**PVR – Ig-like domain-containing protein in Canis lupus [A0A8C0LZF5]**

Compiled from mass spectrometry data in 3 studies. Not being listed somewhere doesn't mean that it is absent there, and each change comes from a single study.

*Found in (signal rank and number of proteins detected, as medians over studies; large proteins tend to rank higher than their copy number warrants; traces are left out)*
- endothelial colony-forming cells | rank 2200 of 7200 (1 study)

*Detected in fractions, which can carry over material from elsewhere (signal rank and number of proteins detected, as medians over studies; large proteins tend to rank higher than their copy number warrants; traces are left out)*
- dog uterine stromal cells, extracellular vesicles | rank 400 of 2200 (1 study)

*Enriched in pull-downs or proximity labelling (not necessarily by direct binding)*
- anti-GFP pull-downs from MDCK-C7 cells expressing tagged human claudins or GFP | claudin 18.1 pull-down vs GFP alone | 2-fold (n=4)